## Saccharomyces cerevisiae SSE1 (Heat shock protein homolog SSE1)

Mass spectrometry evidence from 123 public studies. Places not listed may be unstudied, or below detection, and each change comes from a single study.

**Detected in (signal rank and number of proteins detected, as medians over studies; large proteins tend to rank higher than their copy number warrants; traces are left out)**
* cultured cells	#60 of 2500 (98 studies, middle half 36 to 100)
* colonies	#71 of 2500 (1 study)
* meiotic cells	#150 of 2600 (1 study)
* yeast bread (Triticum aestivum with Saccharomyces cerevisiae)	#500 of 1400 (1 study)

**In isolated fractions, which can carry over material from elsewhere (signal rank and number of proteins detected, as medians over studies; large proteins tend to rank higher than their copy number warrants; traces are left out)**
* cultured cells, soluble fraction	#45 of 2200 (4 studies, 22 to 81)
* cultured cells, insoluble fraction	#110 of 3000 (2 studies, 100 to 120)
* cultured cells, nucleus	#130 of 3400 (2 studies, 120 to 150)
* cultured cells, crude membranes	#140 of 3500 (1 study)
* cultured cells, cytosol	#130 of 2600 (1 study)
* cultured cells, chromatin	#190 of 4300 (2 studies, 120 to 260)
* cultured cells, vacuoles	#150 of 1600 (4 studies, 120 to 370)
* cultured cells, 24,000 g pellet	#220 of 3400 (1 study)
* cultured cells, 1,000 g pellet	#240 of 3900 (1 study)
* cultured cells, 12,000 g pellet	#230 of 3600 (1 study)
* cultured cells, monosome fraction F1	#130 of 1000 (1 study)
* cultured cells, polysome fraction F2 (disomes)	#130 of 920 (1 study)
* cultured cells, 78,000 g pellet	#230 of 2800 (1 study)
* cultured cells, 6,000 g pellet	#280 of 4000 (1 study)
* cultured cells, polysome fraction F3	#140 of 840 (1 study)
* cultured cells, polysome fraction F4	#140 of 810 (1 study)
* cultured cells, 3,000 g pellet	#300 of 3900 (1 study)
* cultured cells, heavy polysome fraction F5	#140 of 680 (1 study)
* cultured cells, ribosomes	#280 of 1900 (1 study)
* cultured cells, pellet fraction (high molecular weight complexes)	#240 of 830 (1 study)
* cultured cells, mitochondria	#500 of 2900 (4 studies, 180 to 660)

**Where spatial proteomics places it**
* cytosol	yeast cells

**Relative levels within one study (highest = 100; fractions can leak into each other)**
* fractions of cultured cells: whole 100, crude membranes 23, ER membranes, Rtn1 immunoisolation 6, carbonate-washed membranes 6
* fractions of cultured cells: 100 kDa filter retentate 100, 30 kDa filter retentate 50, 50 kDa filter retentate 50
* fractions of cultured cells: cytosol 100, 1,000 g pellet 43, 3,000 g pellet 37, 24,000 g pellet 31, down to 78,000 g pellet 28

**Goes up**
* wild-type Saccharomyces cerevisiae cells grown in SCD medium | rpn4 deletion vs wild type, both untreated | 1.7x (n=4)
* Saccharomyces cerevisiae BY4741 cells grown in YPD | 41°C for 4 h vs 25°C, in wild-type | 2x (n=3)
* formaldehyde cross-linked total lysate (low-speed clarified) of Saccharomyces cerevisiae cells expressing Myc-tagged Tpk3 | heat stress (39 C) vs unstressed | 1.5x (n=3)
* clarified lysate of Saccharomyces cerevisiae BY4742 cells from log-phase culture | desiccated and rehydrated soluble fraction vs total lysate | 1.7x (n=3)
* mitochondria isolated from Saccharomyces cerevisiae YPH499 cells | 37 °C vs 23 °C in wild type | 2x (n=4)

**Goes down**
* soluble fraction of Saccharomyces cerevisiae cultures | 46 °C for 30 min vs 25 °C | 1.6x (n=3)
* Saccharomyces cerevisiae anchor-away strain cells | Hsf1 depletion with Msn2/Msn4 deletion vs control strain, at 37 °C for 30 min | 1.7x (n=3)
* Saccharomyces cerevisiae anchor-away strain cells | Hsf1 depletion with Msn2/Msn4 deletion vs control strain, at 42 °C for 30 min | 1.5x (n=3)
* Saccharomyces cerevisiae yeast cells grown in YPD medium | shaking vs static culture | 2.5x (n=3)
* Saccharomyces cerevisiae cells | ethanol vs glucose as carbon source, wild type | 1.5x (n=4)

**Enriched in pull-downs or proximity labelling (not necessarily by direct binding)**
* anti-HA pull-downs from Saccharomyces cerevisiae cell lysates | HA-PUB1 mutant N pull-down vs background control pull-down | 3x (n=5)
* cobalt-affinity pull-downs from UV-irradiated Saccharomyces cerevisiae W303 cells | His-Hsc82 pull-down vs untagged strain pull-down | quantified only in His-Hsc82 WT (n=3)
* cobalt-affinity pull-downs from UV-irradiated Saccharomyces cerevisiae W303 cells | His-Hsp90-Bpa pull-down vs untagged strain pull-down | quantified only in Hsp90-Bpa (n=3)
* anti-c-Myc pull-downs from Saccharomyces cerevisiae cells treated with cycloheximide | Stm1 pull-down vs GFP control pull-down | 2.7x (n=3)
* anti-c-Myc pull-downs from Saccharomyces cerevisiae cells treated with cycloheximide | Stm1 deltaIDR pull-down vs GFP control pull-down | 6.8x (n=3)
* anti-GFP pull-downs from Saccharomyces cerevisiae cells expressing GFP, induced with galactose for 5 h | GFP-Mrp17 pull-down vs GFP alone | 7.5x (n=4)
* pull-downs with peptide-coupled SulfoLink beads from cytosolic fractions of Saccharomyces cerevisiae grown on glycerol medium | Tom6 Pfa trap-peptide pull-down vs cysteine-blocked control beads | 2.6x (n=3)

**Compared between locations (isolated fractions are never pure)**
* high-speed sedimentation fractions of cross-linked lysate of Saccharomyces cerevisiae cells expressing Myc-tagged Tpk3 | pellet vs supernatant fraction, unstressed | 6.1x lower (n=3)
* Saccharomyces cerevisiae cells expressing Elo3 bait grown in SCD complete medium | Elo3-isolated ER membranes vs whole cell lysate | 5.2x lower (n=3)
* Saccharomyces cerevisiae cells expressing Rtn1 bait grown in SCD complete medium | Rtn1-isolated ER membranes vs whole cell lysate | 5.3x lower (n=3)

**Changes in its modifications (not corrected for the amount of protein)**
* S32 phosphorylation (P32589): Saccharomyces cerevisiae cells grown in SD medium | 8 days of starvation vs exponential growth, both untreated | quantified only in day 8 untreated (n=3)
* S32 phosphorylation (P32589): Saccharomyces cerevisiae cells grown in SD medium | heat shock vs exponential growth, both untreated | quantified only in heat shock untreated (n=3)
* S35 phosphorylation (P32589): Saccharomyces cerevisiae cells grown in SD medium | 8 days of starvation vs exponential growth, both untreated | 15x higher (n=3)
* S384 phosphorylation (P32589): Saccharomyces cerevisiae cells grown in SD medium | 8 days of starvation vs exponential growth, both untreated | 1.6x higher (n=3)
* S384 phosphorylation (P32589): Saccharomyces cerevisiae BY4741 cells | starvation vs exponential growth | 2.1x lower (n=2)
* T100 phosphorylation (P32589): Saccharomyces cerevisiae cells grown in SD medium | 8 days of starvation vs exponential growth, both untreated | 33x higher (n=3)
* T269 phosphorylation (P32589): Saccharomyces cerevisiae wild-type cells grown in synthetic dextrose complete medium | nitrogen starvation vs exponential growth, wild type | 1.7x higher (n=6)
* T686 phosphorylation (P32589): Saccharomyces cerevisiae cells grown in synthetic dextrose complete medium | rapamycin for 1 h vs untreated, in npr1 deletion cells | 1.5x higher (n=3)